AP-1 complex subunit sigma-1 (AAP19-1), Arabidopsis thaliana

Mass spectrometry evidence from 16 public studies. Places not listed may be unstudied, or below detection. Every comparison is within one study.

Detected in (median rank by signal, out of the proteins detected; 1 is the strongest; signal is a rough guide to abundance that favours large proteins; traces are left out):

• cultured cells: #1800 of 4700 (2 studies, 700 to 2900)
• embryo: #1200 of 1900 (1 study)
• root: #2500 of 6600 (5 studies, 990 to 3900)
• shoot: #2400 of 6100 (2 studies, 1600 to 3200)
• seed: #2900 of 7800 (1 study)
• seedling: #3100 of 6300 (3 studies, 2700 to 4100)
• whole plant: #4500 of 7600 (2 studies, 2600 to 6500)

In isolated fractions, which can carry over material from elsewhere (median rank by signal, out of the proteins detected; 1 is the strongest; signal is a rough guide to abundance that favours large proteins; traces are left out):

• cultured cells, clathrin-coated vesicles: #42 of 3400 (1 study)
• cell suspension culture, soluble fraction: #490 of 6000 (1 study)

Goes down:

• carbon starvation vs control with carbon [Arabidopsis thaliana Col-0 plants]: 1.6× (n=4)